Chorismate mutase/prephenate dehydratase (TyrA) (BT_3933) in Bacteroides thetaiotaomicron [Q8A0T8]

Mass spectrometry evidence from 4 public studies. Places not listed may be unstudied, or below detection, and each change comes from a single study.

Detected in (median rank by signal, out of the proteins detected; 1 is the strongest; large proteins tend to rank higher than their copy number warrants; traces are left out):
* cultured cells (Bacteroides thetaiotaomicron with Agathobacter rectalis); rank 980 of 2000 (1 study)
* cultured cells; rank 1100 of 1900 (4 studies, 440 to 1500)

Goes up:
* egg-white protein vs glucose as sole carbon source [Bacteroides thetaiotaomicron VPI-5482 cultures in minimal medium]: 2.6-fold (n=3)
* mucin vs glucose as sole carbon source [Bacteroides thetaiotaomicron VPI-5482 cultures in minimal medium]: 2.4-fold (n=3)
* soy protein vs glucose as sole carbon source [Bacteroides thetaiotaomicron VPI-5482 cultures in minimal medium]: 2.9-fold (n=3)
* ppGpp0 in rokA deletion vs rokA deletion alone [whole cells of Bacteroides thetaiotaomicron VPI-5482]: 1.9-fold (n=5)

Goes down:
* rokA (glucokinase) deletion vs wild type [whole cells of Bacteroides thetaiotaomicron VPI-5482]: 1.8-fold (n=5)